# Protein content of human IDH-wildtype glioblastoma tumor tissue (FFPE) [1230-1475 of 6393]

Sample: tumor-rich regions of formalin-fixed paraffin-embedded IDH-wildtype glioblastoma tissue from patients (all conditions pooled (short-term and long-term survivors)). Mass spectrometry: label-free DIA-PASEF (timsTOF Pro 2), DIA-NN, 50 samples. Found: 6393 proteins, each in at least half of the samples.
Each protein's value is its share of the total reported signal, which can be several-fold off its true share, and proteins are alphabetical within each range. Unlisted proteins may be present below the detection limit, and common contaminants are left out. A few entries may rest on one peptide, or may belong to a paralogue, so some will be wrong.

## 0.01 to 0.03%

| symbol | description |
| --- | --- |
| 2022-09-03 |  |
| 2022-09-05 |  |
| 2022-09-10 |  |
| A1BG | Alpha-1B-glycoprotein |
| AASDHPPT | L-aminoadipate-semialdehyde dehydrogenase-phosphopantetheinyl transferase |
| ABHD14B | Putative protein-lysine deacylase ABHD14B |
| ABLIM1 | Actin-binding LIM protein 1 |
| ACO1 | Cytoplasmic aconitate hydratase |
| ACTB | Actin, cytoplasmic 1 |
| ACYP2 | Acylphosphatase-2 |
| ADD2 | Beta-adducin |
| ADO | 2-aminoethanethiol dioxygenase |
| ADSS |  |
| AFG3L2 | Mitochondrial inner membrane m-AAA protease component AFG3L2 |
| AGL | Glycogen debranching enzyme |
| AGPAT1 | 1-acyl-sn-glycerol-3-phosphate acyltransferase alpha |
| AGPAT5 | 1-acyl-sn-glycerol-3-phosphate acyltransferase epsilon |
| AKAP17A | A-kinase anchor protein 17A |
| AKR1E2 | 1,5-anhydro-D-fructose reductase |
| AMBP | Protein AMBP |
| ANXA11 | Annexin A11 |
| AP1G1 | AP-1 complex subunit gamma-1 |
| AP1M1 | AP-1 complex subunit mu-1 |
| APOL2 | Apolipoprotein L2 |
| AQP1 | Aquaporin-1 |
| ARCN1 | Coatomer subunit delta |
| ARFIP1 | Arfaptin-1 |
| ARHGEF1 | Rho guanine nucleotide exchange factor 1 |
| ARHGEF2 | Rho guanine nucleotide exchange factor 2 |
| ARL1 | ADP-ribosylation factor-like protein 1 |
| ARL8A | ADP-ribosylation factor-like protein 8A |
| ARPC5L | Actin-related protein 2/3 complex subunit 5-like protein |
| ASMTL | Probable bifunctional dTTP/UTP pyrophosphatase/methyltransferase protein |
| ASNS | Asparagine synthetase [glutamine-hydrolyzing] |
| ATG3 | Ubiquitin-like-conjugating enzyme ATG3 |
| ATP2A1 | Sarcoplasmic/endoplasmic reticulum calcium ATPase 1 |
| ATP2B1 | Plasma membrane calcium-transporting ATPase 1 |
| ATXN10 | Ataxin-10 |
| BPGM | Bisphosphoglycerate mutase |
| BZW2 | eIF5-mimic protein 1 |
| C12orf10 |  |
| C1QB | Complement C1q subcomponent subunit B |
| C5 | Complement C5 |
| C8G | Complement component C8 gamma chain |
| CARHSP1 | Calcium-regulated heat-stable protein 1 |
| CCDC93 | Coiled-coil domain-containing protein 93 |
| CD14 | Monocyte differentiation antigen CD14 |
| CDC5L | Cell division cycle 5-like protein |
| CDV3 | Protein CDV3 homolog |
| CELF1 | CUGBP Elav-like family member 1 |
| CHCHD3 | MICOS complex subunit MIC19 |
| CHD4 | Chromodomain-helicase-DNA-binding protein 4 |
| CHL1 | Neural cell adhesion molecule L1-like protein |
| CHMP2A | Charged multivesicular body protein 2a |
| CIR1 | Corepressor interacting with RBPJ 1 |
| CKM | Creatine kinase M-type |
| CLASP2 | CLIP-associating protein 2 |
| CMBL | Carboxymethylenebutenolidase homolog |
| COL3A1 | Collagen alpha-1(III) chain |
| COL5A2 | Collagen alpha-2(V) chain |
| COPG1 | Coatomer subunit gamma-1 |
| COPS4 | COP9 signalosome complex subunit 4 |
| COX5A | Cytochrome c oxidase subunit 5A, mitochondrial |
| CRAT | Carnitine O-acetyltransferase |
| CRIP2 | Cysteine-rich protein 2 |
| CSNK2A2 | Casein kinase II subunit alpha' |
| CTNNA1 | Catenin alpha-1 |
| CYB5A | Cytochrome b5 |
| CYB5B | Cytochrome b5 type B |
| CYBRD1 | Plasma membrane ascorbate-dependent reductase CYBRD1 |
| DCTN1 | Dynactin subunit 1 |
| DDX39B | Spliceosome RNA helicase DDX39B |
| DIP2B | Disco-interacting protein 2 homolog B |
| DNM3 | Dynamin-3 |
| DNPEP | Aspartyl aminopeptidase |
| DPM1 | Dolichol-phosphate mannosyltransferase subunit 1 |
| DR1 | Protein Dr1 |
| DYNC1I2 | Cytoplasmic dynein 1 intermediate chain 2 |
| EFHD2 | EF-hand domain-containing protein D2 |
| EFTUD2 | 116 kDa U5 small nuclear ribonucleoprotein component |
| EIF3F | Eukaryotic translation initiation factor 3 subunit F |
| EIF3K | Eukaryotic translation initiation factor 3 subunit K |
| EIF6 | Eukaryotic translation initiation factor 6 |
| EMILIN1 | EMILIN-1 |
| ERO1L |  |
| FAF2 | FAS-associated factor 2 |
| FARP1 | FERM, ARHGEF and pleckstrin domain-containing protein 1 |
| FBLN5 | Fibulin-5 |
| FCER1G | High affinity immunoglobulin epsilon receptor subunit gamma |
| FCGBP | IgGFc-binding protein |
| FDPS | Farnesyl pyrophosphate synthase |
| FH | Fumarate hydratase, mitochondrial |
| FLNB | Filamin-B |
| FLOT2 | Flotillin-2 |
| FN3KRP | Ketosamine-3-kinase |
| FXR1 | RNA-binding protein FXR1 |
| GBA |  |
| GBP1 | Guanylate-binding protein 1 |
| GCN1L1 |  |
| GNPDA1 | Glucosamine-6-phosphate deaminase 1 |
| GNS | N-acetylglucosamine-6-sulfatase |
| GSPT1 | Eukaryotic peptide chain release factor GTP-binding subunit ERF3A |
| GYS1 | Glycogen [starch] synthase, muscle |
| HEBP1 | Heme-binding protein 1 |
| HIBADH | 3-hydroxyisobutyrate dehydrogenase, mitochondrial |
| HINT2 | Adenosine 5'-monophosphoramidase HINT2 |
| HLA-A | HLA class I histocompatibility antigen, A alpha chain |
| HLA-B | HLA class I histocompatibility antigen, B alpha chain |
| HMGA1 | High mobility group protein HMG-I/HMG-Y |
| HNMT | Histamine N-methyltransferase |
| HNRPLL |  |
| HSPB8 | Heat shock protein beta-8 |
| HUWE1 | E3 ubiquitin-protein ligase HUWE1 |
| IARS |  |
| ICAM1 | Intercellular adhesion molecule 1 |
| IGKV4-1 | Immunoglobulin kappa variable 4-1 |
| IGSF8 | Immunoglobulin superfamily member 8 |
| IMPA1 | Inositol monophosphatase 1 |
| IRGQ | Immunity-related GTPase family Q protein |
| ITGA6 | Integrin alpha-6 |
| ITGAM | Integrin alpha-M |
| KEAP1 | Kelch-like ECH-associated protein 1 |
| KIF5B | Kinesin-1 heavy chain |
| L3HYPDH | Trans-3-hydroxy-L-proline dehydratase |
| LAMA4 | Laminin subunit alpha-4 |
| LCMT1 | Leucine carboxyl methyltransferase 1 |
| LHPP | Phospholysine phosphohistidine inorganic pyrophosphate phosphatase |
| LSS | Lanosterol synthase |
| LTA4H | Leukotriene A-4 hydrolase |
| LYPLA2 | Acyl-protein thioesterase 2 |
| MAGED2 | Melanoma-associated antigen D2 |
| MAGT1 | Dolichyl-diphosphooligosaccharide--protein glycosyltransferase subunit MAGT1 |
| MAP7D1 | MAP7 domain-containing protein 1 |
| MARCKSL1 | MARCKS-related protein |
| MCCC2 | Methylcrotonoyl-CoA carboxylase beta chain, mitochondrial |
| MCM3 | DNA replication licensing factor MCM3 |
| MYOF | Myoferlin |
| NAA38 | N-alpha-acetyltransferase 38, NatC auxiliary subunit |
| NANS | N-acetylneuraminate-9-phosphate synthase |
| NCKAP1 | Nck-associated protein 1 |
| NDUFB1 | NADH dehydrogenase [ubiquinone] 1 beta subcomplex subunit 1 |
| NLRX1 | NLR family member X1 |
| NME1 | Nucleoside diphosphate kinase A |
| NPEPL1 | Probable aminopeptidase NPEPL1 |
| NUDT16 | U8 snoRNA-decapping enzyme |
| NUMA1 | Nuclear mitotic apparatus protein 1 |
| NUP205 | Nuclear pore complex protein Nup205 |
| NYAP1 | Neuronal tyrosine-phosphorylated phosphoinositide-3-kinase adapter 1 |
| OAT | Ornithine aminotransferase, mitochondrial |
| OCIAD1 | OCIA domain-containing protein 1 |
| OGDH | 2-oxoglutarate dehydrogenase complex component E1 |
| OSBPL9 | Oxysterol-binding protein-related protein 9 |
| PABPC1 | Polyadenylate-binding protein 1 |
| PACS1 | Phosphofurin acidic cluster sorting protein 1 |
| PALM | Paralemmin-1 |
| PCP4 | Calmodulin regulator protein PCP4 |
| PGM2L1 | Glucose 1,6-bisphosphate synthase |
| PGRMC2 | Membrane-associated progesterone receptor component 2 |
| PIP4K2A | Phosphatidylinositol 5-phosphate 4-kinase type-2 alpha |
| PIPOX | Peroxisomal sarcosine oxidase |
| PKLR | Pyruvate kinase PKLR |
| PLCG1 | 1-phosphatidylinositol 4,5-bisphosphate phosphodiesterase gamma-1 |
| PPA2 | Inorganic pyrophosphatase 2, mitochondrial |
| PPP1CA | Serine/threonine-protein phosphatase PP1-alpha catalytic subunit |
| PPP2R2A | Serine/threonine-protein phosphatase 2A 55 kDa regulatory subunit B alpha isoform |
| PREX1 | Phosphatidylinositol 3,4,5-trisphosphate-dependent Rac exchanger 1 protein |
| PRKCA | Protein kinase C alpha type |
| PRPS1 | Ribose-phosphate pyrophosphokinase 1 |
| PRPSAP2 | Phosphoribosyl pyrophosphate synthase-associated protein 2 |
| PRRT2 | Proline-rich transmembrane protein 2 |
| PSMD1 | 26S proteasome non-ATPase regulatory subunit 1 |
| PSMD4 | 26S proteasome non-ATPase regulatory subunit 4 |
| PSMD7 | 26S proteasome non-ATPase regulatory subunit 7 |
| PSMD9 | 26S proteasome non-ATPase regulatory subunit 9 |
| PTK2 | Focal adhesion kinase 1 |
| RAB11B | Ras-related protein Rab-11B |
| RAB13 | Ras-related protein Rab-13 |
| RAB1B | Ras-related protein Rab-1B |
| RAB21 | Ras-related protein Rab-21 |
| RAB23 | Ras-related protein Rab-23 |
| RAB31 | Ras-related protein Rab-31 |
| RBMX | RNA-binding motif protein, X chromosome |
| RFTN1 | Raftlin |
| RIC8A | Chaperone Ric-8A |
| RPL32 | Large ribosomal subunit protein eL32 |
| RPS24 | Small ribosomal subunit protein eS24 |
| RRBP1 | Ribosome-binding protein 1 |
| SAA4 | Serum amyloid A-4 protein |
| SARM1 | NAD(+) hydrolase SARM1 |
| SART3 | Spliceosome associated factor 3, U4/U6 recycling protein |
| SBDS | Ribosome maturation protein SBDS |
| SCAMP1 | Secretory carrier-associated membrane protein 1 |
| SCD5 | Stearoyl-CoA desaturase 5 |
| SDCBP | Syntenin-1 |
| SEC24C | Protein transport protein Sec24C |
| SEC63 | Translocation protein SEC63 homolog |
| SERBP1 | SERPINE1 mRNA-binding protein 1 |
| SERPINB1 | Leukocyte elastase inhibitor |
| SERPIND1 | Heparin cofactor 2 |
| SGTA | Small glutamine-rich tetratricopeptide repeat-containing protein alpha |
| SH3GL1 | Endophilin-A2 |
| SH3GLB1 | Endophilin-B1 |
| SIRT2 | NAD-dependent protein deacetylase sirtuin-2 |
| SLC1A2 | Excitatory amino acid transporter 2 |
| SLC25A1 | Tricarboxylate transport protein, mitochondrial |
| SLC25A20 | Mitochondrial carnitine/acylcarnitine carrier protein |
| SLC25A5 | ADP/ATP translocase 2 |
| SLC9A6 | Sodium/hydrogen exchanger 6 |
| SLIRP | SRA stem-loop-interacting RNA-binding protein, mitochondrial |
| SMC1A | Structural maintenance of chromosomes protein 1A |
| SMS | Spermine synthase |
| SNCB | Beta-synuclein |
| SNRNP200 | U5 small nuclear ribonucleoprotein 200 kDa helicase |
| SNTB2 | Beta-2-syntrophin |
| SNX1 | Sorting nexin-1 |
| SORBS1 | Sorbin and SH3 domain-containing protein 1 |
| SRM | Spermidine synthase |
| SRP14 | Signal recognition particle 14 kDa protein |
| SRSF11 | Serine/arginine-rich splicing factor 11 |
| SRSF6 | Serine/arginine-rich splicing factor 6 |
| STRAP | Serine-threonine kinase receptor-associated protein |
| SUMF2 | Inactive C-alpha-formylglycine-generating enzyme 2 |
| SYNJ1 | Synaptojanin-1 |
| TAGLN3 | Transgelin-3 |
| TARDBP | TAR DNA-binding protein 43 |
| TFAM | Transcription factor A, mitochondrial |
| TIMM50 | Mitochondrial import inner membrane translocase subunit TIM50 |
| TK2 | Thymidine kinase 2, mitochondrial |
| TMCO1 | Calcium load-activated calcium channel |
| TOP2B | DNA topoisomerase 2-beta |
| TSG101 | Tumor susceptibility gene 101 protein |
| TXNDC12 | Thioredoxin domain-containing protein 12 |
| U2AF1 | Splicing factor U2AF 35 kDa subunit |
| UBA6 | Ubiquitin-like modifier-activating enzyme 6 |
| UBE2K | Ubiquitin-conjugating enzyme E2 K |
| UBE2L3 | Ubiquitin-conjugating enzyme E2 L3 |
| UBXN1 | UBX domain-containing protein 1 |
| UFC1 | Ubiquitin-fold modifier-conjugating enzyme 1 |
| UQCRFS1 | Cytochrome b-c1 complex subunit Rieske, mitochondrial |
| USP9X | Ubiquitin carboxyl-terminal hydrolase 9X |
| VDAC3 | Non-selective voltage-gated ion channel VDAC3 |
| VPS26A | Vacuolar protein sorting-associated protein 26A |
| VPS52 | Vacuolar protein sorting-associated protein 52 homolog |
| WBP11 | WW domain-binding protein 11 |
| WIPF1 | WAS/WASL-interacting protein family member 1 |
| ZCCHC11 |  |